Bacillus subtilis mtnW, 2,3-diketo-5-methylthiopentyl-1-phosphate enolase

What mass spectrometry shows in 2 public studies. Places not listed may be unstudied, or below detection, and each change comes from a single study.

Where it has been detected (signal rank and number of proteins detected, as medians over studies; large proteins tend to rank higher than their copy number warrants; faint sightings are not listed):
  pellicle biofilm | rank 280 of 2500 (1 study)
  spores | rank 1100 of 1800 (1 study)

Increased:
  20 h vs 8 h of biofilm growth [pellicle biofilm of Bacillus subtilis NCIB 3610]: 2.3× (n=3)